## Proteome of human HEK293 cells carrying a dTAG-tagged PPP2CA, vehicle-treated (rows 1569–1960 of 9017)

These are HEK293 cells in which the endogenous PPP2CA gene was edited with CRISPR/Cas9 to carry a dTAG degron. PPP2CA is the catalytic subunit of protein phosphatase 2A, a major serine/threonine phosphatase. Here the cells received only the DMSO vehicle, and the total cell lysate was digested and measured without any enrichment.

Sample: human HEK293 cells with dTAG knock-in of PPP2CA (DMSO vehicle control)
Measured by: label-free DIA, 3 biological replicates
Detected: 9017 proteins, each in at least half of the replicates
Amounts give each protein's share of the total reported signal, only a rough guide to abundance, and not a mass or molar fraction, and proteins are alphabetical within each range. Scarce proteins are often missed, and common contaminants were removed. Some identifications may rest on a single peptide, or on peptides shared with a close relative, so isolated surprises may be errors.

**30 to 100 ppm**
gene	name
AAAS	Aladin
ABCF3	ATP-binding cassette sub-family F member 3
ABHD6	Monoacylglycerol lipase ABHD6
ACAD9	Complex I assembly factor ACAD9, mitochondrial
ACOT9	Acyl-coenzyme A thioesterase 9, mitochondrial
ACSL3	Fatty acid CoA ligase Acsl3
ACY1	Aminoacylase-1
ACYP1	Acylphosphatase-1
ADPRS	ADP-ribosylhydrolase ARH3
AFDN	Afadin
AGL	Glycogen debranching enzyme
AIP	AH receptor-interacting protein
ALDH2	Aldehyde dehydrogenase, mitochondrial
ANAPC5	Anaphase-promoting complex subunit 5
ANXA4	Annexin A4
AP1G1	AP-1 complex subunit gamma-1
AP2A2	AP-2 complex subunit alpha-2
AP3B1	AP-3 complex subunit beta-1
AP3S1	AP-3 complex subunit sigma-1
ARGLU1	Arginine and glutamate-rich protein 1
ARHGAP17	Rho GTPase-activating protein 17
ARHGEF6/ARHGEF7	Rho guanine nucleotide exchange factor 6
ARL6IP5	PRA1 family protein 3
ARMT1	Damage-control phosphatase ARMT1
ASCC3	Activating signal cointegrator 1 complex subunit 3
ATP1B1	Sodium/potassium-transporting ATPase subunit beta-1
ATP6V0D1	V-type proton ATPase subunit d 1
ATP6V1H	V-type proton ATPase subunit H
BCAS2	Pre-mRNA-splicing factor SPF27
BMS1	Ribosome biogenesis protein BMS1 homolog
BOP1	Ribosome biogenesis protein BOP1
CADM1	Cell adhesion molecule 1
CAMK2B/CAMK2D	Calcium/calmodulin-dependent protein kinase type II subunit beta
CAPN2	Calpain-2 catalytic subunit
CAPZA2	F-actin-capping protein subunit alpha-2
CARHSP1	Calcium-regulated heat-stable protein 1
CBR3	Carbonyl reductase [NADPH] 3
CCDC25	Coiled-coil domain-containing protein 25
CCDC85C	Coiled-coil domain-containing protein 85C
CCT6B	T-complex protein 1 subunit zeta-2
CD2AP	CD2-associated protein
CDC123	Translation initiation factor eIF2 assembly protein
CDK11B	Cyclin-dependent kinase 11B
CDK2	Cyclin-dependent kinase 2
CEBPZ	CCAAT/enhancer-binding protein zeta
CERS2	Ceramide synthase 2
CGGBP1	CGG triplet repeat-binding protein 1
CHD1/CHD2/CHD6/…	Chromodomain-helicase-DNA-binding protein 1
CHERP	Calcium homeostasis endoplasmic reticulum protein
CHRAC1	Chromatin accessibility complex protein 1
CIAPIN1	Anamorsin
CIP2A	Protein CIP2A
CLPB	Mitochondrial disaggregase
CNGA2	Cyclic nucleotide-gated channel alpha-2
COA3	Cytochrome c oxidase assembly factor 3 homolog, mitochondrial
COG8	Conserved oligomeric Golgi complex subunit 8
COMT	Catechol O-methyltransferase
CORO7	Coronin-7
CRK	Adapter molecule crk
CSK	Tyrosine-protein kinase CSK
CSNK2A2	Casein kinase II subunit alpha'
CSTF3	Cleavage stimulation factor subunit 3
CTNNB1/JUP	Catenin beta-1
CTNND1	Catenin delta-1
CTPS2	CTP synthase 2
CTSC	Dipeptidyl peptidase 1
CUL1	Cullin-1
CUL4B	Cullin-4B
CUTC	Copper homeostasis protein cutC homolog
CYFIP1/CYFIP2	Cytoplasmic FMR1-interacting protein 1
DBNL	Drebrin-like protein
DCAF1	DDB1- and CUL4-associated factor 1
DCAF13	DDB1- and CUL4-associated factor 13
DCAF7	DDB1- and CUL4-associated factor 7
DCAKD	Dephospho-CoA kinase domain-containing protein
DCPS	m7GpppX diphosphatase
DDAH1	N(G),N(G)-dimethylarginine dimethylaminohydrolase 1
DDX41	Probable ATP-dependent RNA helicase DDX41
DFFA	DNA fragmentation factor subunit alpha
DHCR24	Delta(24)-sterol reductase
DHPS	Deoxyhypusine synthase
DHX36	ATP-dependent DNA/RNA helicase DHX36
DIABLO	Diablo IAP-binding mitochondrial protein
DIMT1	Dimethyladenosine transferase
DNAAF5	Dynein axonemal assembly factor 5
DNAJC3	DnaJ homolog subfamily C member 3
DNAJC9	DnaJ homolog subfamily C member 9
DOCK6	Dedicator of cytokinesis protein 6
DPM1	Dolichol-phosphate mannosyltransferase subunit 1
DRAP1	Dr1-associated corepressor
DRG2	Developmentally-regulated GTP-binding protein 2
DVL2	Segment polarity protein dishevelled homolog DVL-2
ECH1	Delta(3,5)-Delta(2,4)-dienoyl-CoA isomerase, mitochondrial
EIF2B2	Translation initiation factor eIF2B subunit beta
EIF2B3	Translation initiation factor eIF2B subunit gamma
EIF2B5	Translation initiation factor eIF2B subunit epsilon
EMC1	ER membrane protein complex subunit 1
EMC8	ER membrane protein complex subunit 8
EPB41/EPB41L1/EPB41L3	Protein 4.1
EPHX1	Epoxide hydrolase 1
EPS15L1	Epidermal growth factor receptor substrate 15-like 1
ERLIN1/ERLIN2	Erlin-1
ESYT1	Extended synaptotagmin-1
EXOC4	Exocyst complex component 4
EXOSC3	Exosome complex component RRP40
EXOSC5	Exosome complex component RRP46
EXOSC8	Exosome complex component RRP43
EXOSC9	Exosome complex component RRP45
FAF1	FAS-associated factor 1
FAF2	FAS-associated factor 2
FAHD2A	Oxaloacetate tautomerase FAHD2A, mitochondrial
FAIM	Fas apoptotic inhibitory molecule 1
FDFT1	Squalene synthase
FDXR	NADPH:adrenodoxin oxidoreductase, mitochondrial
FIP1L1	Pre-mRNA 3'-end-processing factor FIP1
FKBP5	Peptidyl-prolyl cis-trans isomerase FKBP5
FNTA	Protein farnesyltransferase/geranylgeranyltransferase type-1 subunit alpha
FRG1	Protein FRG1
G6PD	Glucose-6-phosphate 1-dehydrogenase
GABARAPL2	Gamma-aminobutyric acid receptor-associated protein-like 2
GEMIN5	Gem-associated protein 5
GIGYF2	GRB10-interacting GYF protein 2
GLE1	mRNA export factor GLE1
GLMN	Glomulin
GNAI1/GNAI2/GNAI3	Guanine nucleotide-binding protein G(i) subunit alpha-1
GNAI3	Guanine nucleotide-binding protein G(i) subunit alpha-3
GNAS	
GNL1	Guanine nucleotide-binding protein-like 1
GORASP2	Golgi reassembly-stacking protein 2
GRHPR	Glyoxylate reductase/hydroxypyruvate reductase
GTF2B	Transcription initiation factor IIB
GTF2F2	General transcription factor IIF subunit 2
GTF3C2	General transcription factor 3C polypeptide 2
GTF3C5	General transcription factor 3C polypeptide 5
GYG1	Glycogenin-1
H1-0	Histone H1.0
HBS1L	HBS1-like protein
HCCS	Holocytochrome c-type synthase
HDAC6	Protein deacetylase HDAC6
HEATR3	HEAT repeat-containing protein 3
HIBADH	3-hydroxyisobutyrate dehydrogenase, mitochondrial
HSDL2	Hydroxysteroid dehydrogenase-like protein 2
HSPB1	Heat shock protein beta-1
HTATSF1	17S U2 SnRNP complex component HTATSF1
HTRA2	Serine protease HTRA2, mitochondrial
HYPK	Huntingtin-interacting protein K
IARS2	Isoleucine--tRNA ligase, mitochondrial
IDI1	Isopentenyl-diphosphate Delta-isomerase 1
IK	Protein Red
IMP3	U3 small nucleolar ribonucleoprotein protein IMP3
IRF2BP2	Interferon regulatory factor 2-binding protein 2
ITPA	Inosine triphosphate pyrophosphatase
KDM5C	Lysine-specific demethylase 5C
KIF2A	Kinesin-like protein KIF2A
KIF2C	Kinesin-like protein KIF2C
KRR1	KRR1 small subunit processome component homolog
LACTB2	Endoribonuclease LACTB2
LAMTOR1	Ragulator complex protein LAMTOR1
LAMTOR5	Ragulator complex protein LAMTOR5
LARP7	La-related protein 7
LAS1L	Ribosomal biogenesis protein LAS1L
LEO1	RNA polymerase-associated protein LEO1
LIMS1	LIM and senescent cell antigen-like-containing domain protein 1
LSS	Lanosterol synthase
MACROD1	ADP-ribose glycohydrolase MACROD1
MACROH2A2	Core histone macro-H2A.2
MAGED1/MAGED2	Melanoma-associated antigen D1
MAP1A/MAP1B	Microtubule-associated protein 1A
MAPK8IP3/SPAG9	C-Jun-amino-terminal kinase-interacting protein 3
MBNL1/MBNL3	Muscleblind-like protein 1
ME1	NADP-dependent malic enzyme
MLEC	Malectin
MMS19	MMS19 nucleotide excision repair protein homolog
MOGS	Mannosyl-oligosaccharide glucosidase
MOV10	Helicase MOV-10
MPHOSPH10	U3 small nucleolar ribonucleoprotein protein MPP10
MPI	Mannose-6-phosphate isomerase
MRE11	Double-strand break repair protein MRE11
MRPL14	Large ribosomal subunit protein uL14m
MRPL15	Large ribosomal subunit protein uL15m
MRPL17	Large ribosomal subunit protein bL17m
MRPL24	Large ribosomal subunit protein uL24m
MRPL39	Large ribosomal subunit protein mL39
MRPL4	Large ribosomal subunit protein uL4m
MRPL45	Large ribosomal subunit protein mL45
MRPL47	Large ribosomal subunit protein uL29m
MRPL9	Large ribosomal subunit protein bL9m
MRPS11	Small ribosomal subunit protein uS11m
MRPS16	Small ribosomal subunit protein bS16m
MRPS17	Small ribosomal subunit protein uS17m
MRPS2	Small ribosomal subunit protein uS2m
MRPS23	Small ribosomal subunit protein mS23
MTA1/MTA2/MTA3	Metastasis-associated protein MTA1
MTCH2	Mitochondrial carrier homolog 2
MZT2A/MZT2B	Mitotic-spindle organizing protein 2A
NBEAL2	Neurobeachin-like protein 2
NCBP2	Nuclear cap-binding protein subunit 2
NCK1	SH2/SH3 adapter protein NCK1
NDC1	Nucleoporin NDC1
NDRG1	Protein NDRG1
NDRG3	Protein NDRG3
NDUFA5	NADH dehydrogenase [ubiquinone] 1 alpha subcomplex subunit 5
NDUFA9	NADH dehydrogenase [ubiquinone] 1 alpha subcomplex subunit 9, mitochondrial
NDUFAF2	NADH dehydrogenase [ubiquinone] 1 alpha subcomplex assembly factor 2
NDUFAF3	NADH dehydrogenase [ubiquinone] 1 alpha subcomplex assembly factor 3
NDUFAF4	NADH dehydrogenase [ubiquinone] 1 alpha subcomplex assembly factor 4
NDUFB1	NADH dehydrogenase [ubiquinone] 1 beta subcomplex subunit 1
NDUFB10	NADH dehydrogenase [ubiquinone] 1 beta subcomplex subunit 10
NDUFB11	NADH dehydrogenase [ubiquinone] 1 beta subcomplex subunit 11, mitochondrial
NDUFB4	NADH dehydrogenase [ubiquinone] 1 beta subcomplex subunit 4
NDUFS1	NADH-ubiquinone oxidoreductase 75 kDa subunit, mitochondrial
NDUFV1	NADH dehydrogenase [ubiquinone] flavoprotein 1, mitochondrial
NELFE	Negative elongation factor E
NHLRC2	NHL repeat-containing protein 2
NIF3L1	NIF3-like protein 1
NIPSNAP1	Protein NipSnap homolog 1
NIT2	Omega-amidase NIT2
NKRF	NF-kappa-B-repressing factor
NME3	Nucleoside diphosphate kinase 3
NOB1	RNA-binding protein NOB1
NOL11	Nucleolar protein 11
NOMO1/NOMO2	BOS complex subunit NOMO1
NOP14	Nucleolar protein 14
NRAS	GTPase NRas
NSA2	Ribosome biogenesis protein NSA2 homolog
NSFL1C	NSFL1 cofactor p47
NT5C	5'(3')-deoxyribonucleotidase, cytosolic type
NTMT1	N-terminal Xaa-Pro-Lys N-methyltransferase 1
NUBP1	Cytosolic Fe-S cluster assembly factor NUBP1
NUBP2	Cytosolic Fe-S cluster assembly factor NUBP2
NUCB2	Nucleobindin-2
NUDT10/NUDT11	Diphosphoinositol polyphosphate phosphohydrolase 3-alpha
NUP153	Nuclear pore complex protein Nup153
NUP188	Nucleoporin NUP188
NUP43	Nucleoporin Nup43
NUP85	Nuclear pore complex protein Nup85
NUP98	Nuclear pore complex protein Nup98-Nup96
OCIAD1	OCIA domain-containing protein 1
OGA	Protein O-GlcNAcase
PACSIN2	Protein kinase C and casein kinase substrate in neurons protein 2
PAF1	RNA polymerase II-associated factor 1 homolog
PALS2	Protein PALS2
PAPSS2	Bifunctional 3'-phosphoadenosine 5'-phosphosulfate synthase 2
PARP12/ZC3HAV1	Protein mono-ADP-ribosyltransferase PARP12
PCK2	Phosphoenolpyruvate carboxykinase [GTP], mitochondrial
PDCD2L	Programmed cell death protein 2-like
PDXP	Chronophin
PEF1	Peflin
PEX14	Peroxisomal membrane protein PEX14
PFDN4	Prefoldin subunit 4
PGP	Glycerol-3-phosphate phosphatase
PIN1	Peptidyl-prolyl cis-trans isomerase NIMA-interacting 1
PLOD1	Procollagen-lysine,2-oxoglutarate 5-dioxygenase 1
PLPBP	Pyridoxal phosphate homeostasis protein
PMPCA	Mitochondrial-processing peptidase subunit alpha
PMPCB	Mitochondrial-processing peptidase subunit beta
POFUT1	GDP-fucose protein O-fucosyltransferase 1
POGZ	Pogo transposable element with ZNF domain
POLD2	DNA polymerase delta subunit 2
POLR1A	DNA-directed RNA polymerase I subunit RPA1
POLR1D	
POLR2D	DNA-directed RNA polymerase II subunit RPB4
POLR2H	DNA-directed RNA polymerases I, II, and III subunit RPABC3
POP1	Ribonucleases P/MRP protein subunit POP1
POR	NADPH--cytochrome P450 reductase
PPAN	Suppressor of SWI4 1 homolog
PPP1R12A	Protein phosphatase 1 regulatory subunit 12A
PPP1R8	Nuclear inhibitor of protein phosphatase 1
PPP2CB	Serine/threonine-protein phosphatase 2A catalytic subunit beta isoform
PPP3CA	Protein phosphatase 3 catalytic subunit alpha
PPP4R3A/PPP4R3B	Serine/threonine-protein phosphatase 4 regulatory subunit 3A
PPP6C	Serine/threonine-protein phosphatase 6 catalytic subunit
PRKACA/PRKACB	cAMP-dependent protein kinase catalytic subunit alpha
PROCR	Endothelial protein C receptor
PRPSAP2	Phosphoribosyl pyrophosphate synthase-associated protein 2
PSMF1	Proteasome inhibitor PI31 subunit
PTPN1	Tyrosine-protein phosphatase non-receptor type 1
PTPN11	Tyrosine-protein phosphatase non-receptor type 11
PTPRK	Receptor-type tyrosine-protein phosphatase kappa
PUM1	Pumilio homolog 1
PUS1	Pseudouridylate synthase 1 homolog
PUS7	Pseudouridylate synthase 7 homolog
PWP1	Periodic tryptophan protein 1 homolog
PYCR2	Pyrroline-5-carboxylate reductase 2
RAB13	Ras-related protein Rab-13
RAB18	Ras-related protein Rab-18
RAB29/RAB32	Ras-related protein Rab-7L1
RABGGTB	Geranylgeranyl transferase type-2 subunit beta
RAD50	DNA repair protein RAD50
RAD51AP1	RAD51-associated protein 1
RAE1	mRNA export factor RAE1
RAP1GDS1	Rap1 GTPase-GDP dissociation stimulator 1
RBM10	
RBM23/RBM39	Probable RNA-binding protein 23
RBM28	RNA-binding protein 28
REEP5	Receptor expression-enhancing protein 5
RELA	Transcription factor p65
RFC3	Replication factor C subunit 3
RHOC	Rho-related GTP-binding protein RhoC
RIF1	Telomere-associated protein RIF1
RING1/RNF2	E3 ubiquitin-protein ligase RING1
RNF40	E3 ubiquitin-protein ligase BRE1B
ROMO1	Reactive oxygen species modulator 1
RPRD1B	Regulation of nuclear pre-mRNA domain-containing protein 1B
RPS6KA1/RPS6KA3	Ribosomal protein S6 kinase alpha-1
RRM2	Ribonucleoside-diphosphate reductase subunit M2
RRS1	Ribosome biogenesis regulatory protein homolog
RSRC2	Arginine/serine-rich coiled-coil protein 2
SACS	Sacsin
SART3	Spliceosome associated factor 3, U4/U6 recycling protein
SBNO1	Protein strawberry notch homolog 1
SCRN1	Secernin-1
SEC13	Protein SEC13 homolog
SEC16A	Protein transport protein Sec16A
SEC61A1/SEC61A2	Protein transport protein Sec61 subunit alpha isoform 1
SEPTIN10/SEPTIN11/SEPTIN8	Septin-10
SERPINB6	Serpin B6
SERPINH1	Serpin H1
SF3B6	Splicing factor 3B subunit 6
SFXN3	Sideroflexin-3
SHMT1/SHMT2	Serine hydroxymethyltransferase, cytosolic
SLC25A13	Electrogenic aspartate/glutamate antiporter SLC25A13, mitochondrial
SLC25A24	Mitochondrial adenyl nucleotide antiporter SLC25A24
SLC4A1AP	Kanadaptin
SLK	STE20-like serine/threonine-protein kinase
SMAP	Small acidic protein
SMARCE1	SWI/SNF-related matrix-associated actin-dependent regulator of chromatin subfamily E member 1
SMG1	Serine/threonine-protein kinase SMG1
SON	Protein SON
SP4	Transcription factor Sp4
SPCS3	Signal peptidase complex subunit 3
SPG21	Maspardin
SPTB/SPTBN1	Spectrin beta chain, erythrocytic
SRPK1	SRSF protein kinase 1
STAG2	Cohesin subunit SA-2
STK3/STK4	Serine/threonine-protein kinase 3
STT3B	Dolichyl-diphosphooligosaccharide--protein glycosyltransferase subunit STT3B
SUPT5H	Transcription elongation factor SPT5
SUPT6H	Transcription elongation factor SPT6
SURF6	Surfeit locus protein 6
SYPL1	Synaptophysin-like protein 1
TAB1	TGF-beta-activated kinase 1 and MAP3K7-binding protein 1
TARS2	Threonine--tRNA ligase, mitochondrial
TBC1D15	TBC1 domain family member 15
TES	Testin
TEX10	Testis-expressed protein 10
TIMM8B	Mitochondrial import inner membrane translocase subunit Tim8 B
TM9SF2	Transmembrane 9 superfamily member 2
TM9SF3	Transmembrane 9 superfamily member 3
TMA16	Translation machinery-associated protein 16
TMCO1	Calcium load-activated calcium channel
TMOD1/TMOD3	Tropomodulin-1
TOP2B	DNA topoisomerase 2-beta
TOR1AIP1	Torsin-1A-interacting protein 1
TPRKB	EKC/KEOPS complex subunit TPRKB
TTC1	Tetratricopeptide repeat protein 1
TXLNG	Gamma-taxilin
TXNL1	Thioredoxin-like protein 1
TYMS	Thymidylate synthase
UBE2A	Ubiquitin-conjugating enzyme E2 A
UBE2G2	Ubiquitin-conjugating enzyme E2 G2
UBE2T	Ubiquitin-conjugating enzyme E2 T
UBXN7	UBX domain-containing protein 7
UCK2	Uridine-cytidine kinase 2
UFD1	Ubiquitin recognition factor in ER-associated degradation protein 1
UFL1	E3 UFM1-protein ligase 1
UGGT1/UGGT2	UDP-glucose:glycoprotein glucosyltransferase 1
UGP2	UTP--glucose-1-phosphate uridylyltransferase
UNC45A	Protein unc-45 homolog A
UQCR10	Cytochrome b-c1 complex subunit 9
UQCRB	Cytochrome b-c1 complex subunit 7
UQCRC2	Cytochrome b-c1 complex subunit 2, mitochondrial
UQCRH	Cytochrome b-c1 complex subunit 6, mitochondrial
UTP14A	U3 small nucleolar RNA-associated protein 14 homolog A
UTP18	U3 small nucleolar RNA-associated protein 18 homolog
UTP4	U3 small nucleolar RNA-associated protein 4 homolog
VAPB	Vesicle-associated membrane protein-associated protein B/C
VPS29	Vacuolar protein sorting-associated protein 29
VPS4A	Vacuolar protein sorting-associated protein 4A
WDR26	WD repeat-containing protein 26
WDR4	tRNA (guanine-N(7)-)-methyltransferase non-catalytic subunit WDR4
WDR75	WD repeat-containing protein 75
WDR82	WD repeat-containing protein 82
XPNPEP1	Xaa-Pro aminopeptidase 1
YKT6	Synaptobrevin homolog YKT6
YLPM1	YLP motif-containing protein 1
YTHDF3	YTH domain-containing family protein 3
YY1/YY2	Transcriptional repressor protein YY1
ZBTB25	Zinc finger and BTB domain-containing protein 25
ZC3HAV1	Zinc finger CCCH-type antiviral protein 1
ZFR	Zinc finger RNA-binding protein
ZYX	Zyxin